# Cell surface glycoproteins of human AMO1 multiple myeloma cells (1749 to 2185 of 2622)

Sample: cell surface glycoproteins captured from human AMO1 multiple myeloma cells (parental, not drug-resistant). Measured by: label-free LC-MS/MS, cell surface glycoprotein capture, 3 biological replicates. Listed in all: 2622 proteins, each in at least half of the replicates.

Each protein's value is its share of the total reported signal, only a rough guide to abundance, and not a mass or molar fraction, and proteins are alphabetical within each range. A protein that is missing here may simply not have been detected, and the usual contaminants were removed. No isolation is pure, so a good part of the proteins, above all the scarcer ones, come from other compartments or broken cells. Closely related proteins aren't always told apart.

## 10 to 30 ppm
• ABCB7
• ACIN1
• ACOT7
• ACOT8
• ACSL5
• ACTR1B
• ACTR3
• ADAM9
• ADPGK
• ADRM1
• AFG2A
• AGFG1
• AGPAT3
• AGPS
• AGRN
• AK4
• ALDH4A1
• ALG6
• ANAPC7
• ANKRD28
• ANXA11
• AP3S2
• APOBEC3C
• ARAF
• ARGLU1
• ARHGAP30
• ARID3B
• ARIH2
• ARL8B
• ARMC6
• ARPC1B
• ATAD1
• ATIC
• ATM
• ATP2B1
• ATP2C1
• ATP6AP2
• ATP6V1B2
• ATP8A1
• BAG6
• BAZ2A
• BCS1L
• BIRC6
• BLM
• BLVRA
• BOLA2
• BOP1
• BRD4
• BTK
• C2CD5
• CACYBP
• CALM1
• CAPZA2
• CARMIL2
• CAV1
• CBLL1
• CCDC28A
• CCDC51
• CCDC59
• CDC16
• CDC23
• CDC27
• CDC42
• CDC5L
• CDYL
• CEMIP2
• CENPC
• CENPV
• CHD8
• CISD1
• CISD3
• CLCN7
• CLTA
• CNOT2
• CNOT7
• CNOT9
• COG1
• COG2
• COG5
• COPS2
• COPS4
• CPNE1
• CPNE3
• CPSF6
• CRNKL1
• CRTAP
• CSNK2A2
• CTDP1
• CUL4B
• CXXC1
• CYB5R1
• CYB5R3
• CYBC1
• CYFIP1
• DBN1
• DBT
• DCAF8
• DCC
• DCXR
• DDI2
• DDX27
• DDX42
• DDX49
• DDX6
• DERA
• DHRS7
• DPM3
• DRG1
• DTYMK
• DYNC1I2
• ECHDC1
• ECI1
• ECSIT
• EED
• EFR3A
• EIF3H
• EIF4B
• ELAC2
• ELP1
• ELP3
• EMB
• EMC2
• EMC4
• EMC7
• ERAL1
• EXOC1
• EXOC2
• EZR
• FAF1
• FAM171B
• FANCD2
• FASTKD3
• FDXR
• FKBP8
• FLAD1
• FNDC3B
• FUBP3
• GAK
• GALNT2
• GALNT6
• GBA1
• GBE1
• GMPS
• GNAI3
• GNL3L
• GOLPH3L
• GPATCH4
• GPATCH8
• GPI
• GPR108
• GPR180
• GPS1
• GRB2
• GSTK1
• GTPBP6
• GYG1
• HAT1
• HCLS1
• HDLBP
• HEATR3
• HEATR5B
• HERPUD1
• HIBCH
• HLA-E
• HNRNPDL
• HPDL
• HSD17B11
• HSD17B4
• HSD17B8
• HSPBP1
• HTATSF1
• IL17RA
• IMP4
• INTS4
• INTS6
• IPO8
• IRAK1
• ITPR3
• JSRP1
• KAT7
• KDM1A
• KDM3A
• KIAA2013
• KIDINS220
• KIF21A
• KIFC1
• KPNA3
• KRR1
• KTN1
• LAMTOR1
• LARP4B
• LDLRAP1
• LETM1
• LILRA1
• LPCAT3
• LPXN
• LRRFIP1
• LRWD1
• LSS
• LTN1
• LYAR
• LYN
• MAN1B1
• MAN2A1
• MAP2K7
• MAP4K1
• MBD2
• MCU
• MED1
• MEF2C
• MESD
• MFN2
• MGRN1
• MICOS13
• MRI1
• MRPL11
• MRPL14
• MRPL18
• MRPL20
• MRPL27
• MRPL28
• MRPL30
• MRPL41
• MRPL45
• MRPL49
• MRPL50
• MRPS14
• MRPS17
• MRPS18B
• MRPS2
• MRPS21
• MVP
• MYDGF
• MZB1
• NACA
• NAP1L1
• NAP1L4
• NASP
• NCAPD3
• NCEH1
• NDUFA7
• NDUFAF1
• NDUFAF7
• NDUFB1
• NDUFB3
• NDUFB4
• NDUFB8
• NELFB
• NEU1
• NGLY1
• NHP2
• NLRP2
• NMD3
• NOB1
• NOC4L
• NOL8
• NOP10
• NOP14
• NOP9
• NPC1
• NPM3
• NR2C2
• NRAS/HRAS
• NSA2
• NSDHL
• NT5DC2
• NTPCR
• NUDT21
• NUFIP2
• NUP35
• NUP54
• NUP62
• NXF1
• OAS2
• ORC5
• PAAF1
• PACC1
• PALS2
• PANK4
• PARK7
• PARL
• PAXBP1
• PCMTD1
• PCNP
• PEG10
• PEX16
• PEX3
• PGAM1/PGAM2
• PGRMC1
• PHF3
• PHKB
• PIP5K1A
• PLAA
• PNPLA6
• POLDIP3
• POLR1B
• POLR1G
• POLR2J/POLR2J3/POLR2J2
• POLR3A
• POP1
• PPHLN1
• PPP1CC
• PRDX4
• PREB
• PRKCD
• PRORP
• PRP4K
• PRPF38A
• PRPF38B
• PRPSAP1
• PRSS21
• PSMA4
• PSMB2
• PSMD7
• PSME1
• PSMF1
• PSPC1
• PTGR3
• PTPN11
• PTPN2
• PTPN23
• PTPRJ
• RAB14
• RAB24
• RAB39B
• RAB3GAP1
• RABGGTA
• RAP1GDS1
• RASA2
• RBCK1
• RHBDF2
• RHOT1
• RING1
• RINT1
• RIOX2
• RNF40
• RNGTT
• RPF2
• RPRD2
• RPS19BP1
• RPS28
• RRP9
• RSRC1
• RUFY1
• RUSF1
• SAR1A
• SART1
• SCAMP1
• SCO1
• SCP2
• SDCBP
• SENP1
• SEPTIN2
• SEPTIN7
• SERINC1
• SESN2
• SF1
• SFXN2
• SH2B2
• SHC1
• SIL1
• SLC16A7
• SLC25A26
• SLC25A42
• SLC35A1
• SLC35F2
• SLC37A4
• SLC43A2
• SLU7
• SMARCC1
• SMC1B
• SMC6
• SMU1
• SNRNP40
• SNRPB2
• SNRPG/SNRPGP15
• SP3
• SPPL2B
• SPTLC2
• SRP9
• ST3GAL1
• STK10
• STK11IP
• STRAP
• SUN2
• SYNGR2
• SYVN1
• TASOR
• TBCD
• TCAF2
• TESC
• TGOLN2
• THOC1
• TLE3
• TLR7
• TM9SF1
• TM9SF4
• TMED7
• TMEM41B
• TMEM63A
• TMEM68
• TMX4
• TNFSF9
• TOR1AIP2
• TP53RK
• TRA2A
• TRMT2A
• TSPO
• TTC27
• TTI1
• TUBB2B
• TXNL1
• TYK2
• UBE2G2
• UBE2J1
• USP24
• USP39
• UTP14A
• UTP15
• UTP3
• UTP4
• VAPA
• VKORC1L1
• VPS52
• VPS53
• WDR37
• WDR43
• WDR5
• XRCC1
• YIPF3
• YIPF4
• ZC3H14
• ZMYM2
• ZMYM3
• ZNF148
• ZNF217
• ZPR1